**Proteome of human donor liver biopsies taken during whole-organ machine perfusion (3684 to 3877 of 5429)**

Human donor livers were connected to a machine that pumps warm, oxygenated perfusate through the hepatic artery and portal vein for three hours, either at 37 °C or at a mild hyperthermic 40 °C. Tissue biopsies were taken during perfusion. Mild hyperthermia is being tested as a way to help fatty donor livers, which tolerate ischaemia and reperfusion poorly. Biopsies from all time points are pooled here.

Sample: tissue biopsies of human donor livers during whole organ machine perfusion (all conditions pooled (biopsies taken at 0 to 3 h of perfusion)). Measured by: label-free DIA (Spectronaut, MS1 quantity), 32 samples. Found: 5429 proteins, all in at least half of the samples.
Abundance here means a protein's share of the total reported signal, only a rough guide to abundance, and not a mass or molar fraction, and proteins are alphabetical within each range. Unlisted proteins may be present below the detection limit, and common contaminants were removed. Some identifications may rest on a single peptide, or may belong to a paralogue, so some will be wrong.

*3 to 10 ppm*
ADA Adenosine deaminase
AGO3 Protein argonaute-3
AKTIP AKT-interacting protein
ALG1 Chitobiosyldiphosphodolichol beta-mannosyltransferase
AP4S1 AP-4 complex subunit sigma-1
ATG7 Ubiquitin-like modifier-activating enzyme ATG7
ATXN2 Ataxin-2
BAX Apoptosis regulator BAX
BCL2L1 Bcl-2-like protein 1
BID BH3-interacting domain death agonist
BLNK B-cell linker protein
BNIP2 BCL2/adenovirus E1B 19 kDa protein-interacting protein 2
BRAF Serine/threonine-protein kinase B-raf
CACNA2D1 Voltage-dependent calcium channel subunit alpha-2/delta-1
CARM1 Histone-arginine methyltransferase CARM1
CASP8AP2 CASP8-associated protein 2
CCNK Cyclin-K
CCNY Cyclin-Y
CD63 CD63 antigen
CDC16 Cell division cycle protein 16 homolog
CDC27 Cell division cycle protein 27 homolog
CDKN2AIP CDKN2A-interacting protein
CHPT1 Cholinephosphotransferase 1
COA1 Cytochrome c oxidase assembly factor 1 homolog
COA6 Cytochrome c oxidase assembly factor 6 homolog
COG8 Conserved oligomeric Golgi complex subunit 8
COMMD7 COMM domain-containing protein 7
COQ10B Coenzyme Q-binding protein COQ10 homolog B, mitochondrial
CPSF1 Cleavage and polyadenylation specificity factor subunit 1
CRELD2 Protein disulfide isomerase CRELD2
CRIP1 Cysteine-rich protein 1
CYP4A22 Cytochrome P450 4A22
CYP4F12 Cytochrome P450 4F12
DAPK1 Death-associated protein kinase 1
DCTN5 Dynactin subunit 5
DHRS9 Dehydrogenase/reductase SDR family member 9
DHX30 ATP-dependent RNA helicase DHX30
DNAJB4 DnaJ homolog subfamily B member 4
DNAJC2 DnaJ homolog subfamily C member 2
DOCK4 Dedicator of cytokinesis protein 4
DTNA Dystrobrevin alpha
DUSP12 Dual specificity protein phosphatase 12
ECSIT Evolutionarily conserved signaling intermediate in Toll pathway, mitochondrial
EDEM2 ER degradation-enhancing alpha-mannosidase-like protein 2
EDEM3 ER degradation-enhancing alpha-mannosidase-like protein 3
EIF2D Eukaryotic translation initiation factor 2D
ENPP4 Bis(5'-adenosyl)-triphosphatase ENPP4
ENTPD1 Ectonucleoside triphosphate diphosphohydrolase 1
ESRP2 Epithelial splicing regulatory protein 2
FAM98C Protein FAM98C
FCGR3B/FCGR3A Low affinity immunoglobulin gamma Fc region receptor III-B
FEN1 Flap endonuclease 1
FHL2 Four and a half LIM domains protein 2
FMNL1 Formin-like protein 1
FMR1 Fragile X messenger ribonucleoprotein 1
FYCO1 FYVE and coiled-coil domain-containing protein 1
GALNT4 Polypeptide N-acetylgalactosaminyltransferase 4
GCA Grancalcin
GCH1 GTP cyclohydrolase 1
GDF2 Growth/differentiation factor 2
GIGYF2 GRB10-interacting GYF protein 2
GLT8D1 Glycosyltransferase 8 domain-containing protein 1
GOLGA3 Golgin subfamily A member 3
GPD1L Glycerol-3-phosphate dehydrogenase 1-like protein
GPX3 Glutathione peroxidase 3
GUCY1B1 Guanylate cyclase soluble subunit beta-1
GYS1 Glycogen [starch] synthase, muscle
HAMP Hepcidin
HCK Tyrosine-protein kinase HCK
HECTD3 E3 ubiquitin-protein ligase HECTD3
HERC4 Probable E3 ubiquitin-protein ligase HERC4
HIGD2A HIG1 domain family member 2A, mitochondrial
HPF1 Histone PARylation factor 1
HPN Serine protease hepsin
HSPA12B Heat shock 70 kDa protein 12B
HTATSF1 17S U2 SnRNP complex component HTATSF1
IFIT2 Interferon-induced protein with tetratricopeptide repeats 2
INTS5 Integrator complex subunit 5
IRGQ Immunity-related GTPase family Q protein
ISCA1 Iron-sulfur cluster assembly 1 homolog, mitochondrial
ITGA9 Integrin alpha-9
ITSN2 Intersectin-2
LAMB4 Laminin subunit beta-4
LIN7C Protein lin-7 homolog C
LRRFIP1 Leucine-rich repeat flightless-interacting protein 1
LTN1 E3 ubiquitin-protein ligase listerin
MBLAC2 Acyl-coenzyme A thioesterase MBLAC2
MCL1 Induced myeloid leukemia cell differentiation protein Mcl-1
MIOS GATOR2 complex protein MIOS
MOB4 MOB-like protein phocein
MRPL17 Large ribosomal subunit protein bL17m
MRPS15 Small ribosomal subunit protein uS15m
MRPS2 Small ribosomal subunit protein uS2m
MYO1F Unconventional myosin-If
MYO7A Unconventional myosin-VIIa
NCAM1 Neural cell adhesion molecule 1
NDUFAF6 NADH dehydrogenase (ubiquinone) complex I, assembly factor 6
NHERF2 Na(+)/H(+) exchange regulatory cofactor NHE-RF2
NID1 Nidogen-1
NSUN6 tRNA (cytosine(72)-C(5))-methyltransferase NSUN6
NUDCD1 NudC domain-containing protein 1
NUDT12 NAD-capped RNA hydrolase NUDT12
NUP160 Nuclear pore complex protein Nup160
NUP205 Nuclear pore complex protein Nup205
NUP214 Nuclear pore complex protein Nup214
NXF1 Nuclear RNA export factor 1
NXN Nucleoredoxin
OCLN Occludin
OR5H14 Olfactory receptor 5H14
OR6P1 Olfactory receptor 6P1
OSGEPL1 tRNA N6-adenosine threonylcarbamoyltransferase, mitochondrial
PAAF1 Proteasomal ATPase-associated factor 1
PARP12 Protein mono-ADP-ribosyltransferase PARP12
PARS2 Probable proline--tRNA ligase, mitochondrial
PDK3 [Pyruvate dehydrogenase (acetyl-transferring)] kinase isozyme 3, mitochondrial
PDPR Pyruvate dehydrogenase phosphatase regulatory subunit, mitochondrial
PEX1 Peroxisomal ATPase PEX1
PF4 Platelet factor 4
PKP4 Plakophilin-4
POMGNT1 Protein O-linked-mannose beta-1,2-N-acetylglucosaminyltransferase 1
PPP1R12C Protein phosphatase 1 regulatory subunit 12C
PRKAG2 5'-AMP-activated protein kinase subunit gamma-2
PROCR Endothelial protein C receptor
PROX1 Prospero homeobox protein 1
PRXL2B Prostamide/prostaglandin F synthase
PSIP1 PC4 and SFRS1-interacting protein
PSMD9 26S proteasome non-ATPase regulatory subunit 9
PTER N-acetyltaurine hydrolase
PXK PX domain-containing protein kinase-like protein
RAB2B Ras-related protein Rab-2B
RAB6C Ras-related protein Rab-6C
RBM4B RNA-binding protein 4B
RCC2 Protein RCC2
RELN Reelin
REPS1 RalBP1-associated Eps domain-containing protein 1
RETREG2 Reticulophagy regulator 2
REXO2 Oligoribonuclease, mitochondrial
RFC3 Replication factor C subunit 3
RHOA Transforming protein RhoA
RHOB Rho-related GTP-binding protein RhoB
RIGI Antiviral innate immune response receptor RIG-I
RNF40 E3 ubiquitin-protein ligase BRE1B
RRM2B Ribonucleoside-diphosphate reductase subunit M2 B
RRP12 RRP12-like protein
RXRA Retinoic acid receptor RXR-alpha
S100A16 Protein S100-A16
SAE1 SUMO-activating enzyme subunit 1
SART1 U4/U6.U5 tri-snRNP-associated protein 1
SCYL2 SCY1-like protein 2
SFXN3 Sideroflexin-3
SIGLEC1 Sialoadhesin
SLC12A4 Solute carrier family 12 member 4
SLC12A7 Solute carrier family 12 member 7
SLC17A5 Sialin
SLC25A12 Electrogenic aspartate/glutamate antiporter SLC25A12, mitochondrial
SLC25A44 Solute carrier family 25 member 44
SLC27A4 Long-chain fatty acid transport protein 4
SLC7A2 Cationic amino acid transporter 2
SMPDL3A Cyclic GMP-AMP phosphodiesterase SMPDL3A
SNRPC U1 small nuclear ribonucleoprotein C
SPNS1 Protein spinster homolog 1
SPTLC1 Serine palmitoyltransferase 1
SRRM2 Serine/arginine repetitive matrix protein 2
SSRP1 FACT complex subunit SSRP1
STRN Striatin
SUPV3L1 ATP-dependent RNA helicase SUPV3L1, mitochondrial
TAP1 Antigen peptide transporter 1
TDRKH Tudor and KH domain-containing protein
THG1L Probable tRNA(His) guanylyltransferase
THOC2 THO complex subunit 2
TM4SF1 Transmembrane 4 L6 family member 1
TMEM176A Transmembrane protein 176A
TNC Tenascin
TNKS1BP1 182 kDa tankyrase-1-binding protein
TRAPPC11 Trafficking protein particle complex subunit 11
TRAPPC4 Trafficking protein particle complex subunit 4
TRIP10 Cdc42-interacting protein 4
TRMT1L tRNA (guanine(27)-N(2))-dimethyltransferase
TRMU Mitochondrial tRNA-specific 2-thiouridylase 1
TTC39B Tetratricopeptide repeat protein 39B
TUBA8 Tubulin alpha-8 chain
TUBG1 Tubulin gamma-1 chain
TUT7 Terminal uridylyltransferase 7
U2SURP U2 snRNP-associated SURP motif-containing protein
UNC119B Protein unc-119 homolog B
VCPIP1 Deubiquitinating protein VCPIP1
VPS16 Vacuolar protein sorting-associated protein 16 homolog
VPS51 Vacuolar protein sorting-associated protein 51 homolog
VPS52 Vacuolar protein sorting-associated protein 52 homolog
WDR3 WD repeat-containing protein 3
WDR82 WD repeat-containing protein 82
WTAP Pre-mRNA-splicing regulator WTAP
YIPF6 Protein YIPF6
YY1 Transcriptional repressor protein YY1